LSM8 U6 snRNA-associated Sm-like protein LSm8 in Sus scrofa [F2Z5P9]

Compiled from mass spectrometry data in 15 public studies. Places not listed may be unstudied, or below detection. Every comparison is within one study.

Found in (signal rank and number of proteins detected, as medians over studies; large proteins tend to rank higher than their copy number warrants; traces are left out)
lung  no. 500 of 2800 (2 studies, 220 to 770)
pancreatic ductal organoids  no. 1500 of 8300 (1 study)
longissimus dorsi muscle  no. 1300 of 5100 (1 study)
fermented sausage (Sus scrofa with Lactococcus lactis)  no. 850 of 1900 (1 study)
liver  no. 1600 of 5600 (1 study)
pancreas  no. 1700 of 6500 (2 studies, 1500 to 2000)
endometrium  no. 1600 of 5100 (1 study)
airway leukocytes  no. 1100 of 2400 (1 study)
lung  no. 1200 of 2400 (1 study)
kidney  no. 1500 of 3300 (1 study)
lung upper lobe  no. 1500 of 2900 (1 study)
lung lower lobe  no. 1600 of 3200 (1 study)
stomach pylorus  no. 1700 of 3000 (1 study)
ileum  no. 1900 of 3300 (1 study)
cerebral cortex  no. 2300 of 4600 (1 study)
jejunum  no. 2200 of 3500 (1 study)
anterior pituitary cells  no. 3700 of 6400 (1 study)

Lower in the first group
6 months vs 0 months old, large-body Lijiang pigs [longissimus dorsi muscle of large-body Lijiang pigs]: 2× (n=3)
6 months vs 0 months old, small-body Lijiang pigs [longissimus dorsi muscle of small-body Lijiang pigs]: 1.6× (n=3)